LOC100273935, Germin-like protein in Zea mays

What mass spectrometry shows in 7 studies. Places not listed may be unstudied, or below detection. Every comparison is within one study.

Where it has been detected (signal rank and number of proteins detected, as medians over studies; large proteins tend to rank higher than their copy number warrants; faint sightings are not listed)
• root (Zea mays with Herbaspirillum seropedicae)  #35 of 1000 (1 study)
• root  #44 of 1000 (4 studies, 13 to 150)
• leaf  #240 of 1500 (3 studies, 140 to 880)

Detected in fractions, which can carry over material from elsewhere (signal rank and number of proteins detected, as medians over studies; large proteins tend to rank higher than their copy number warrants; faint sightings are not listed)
• root, soluble fraction  #200 of 1100 (1 study)

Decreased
• roots of popcorn inbred line L80 (low nitrogen use efficiency) at V6 stage; low nitrogen (10% N) vs high nitrogen (100% N): 2x (n=3)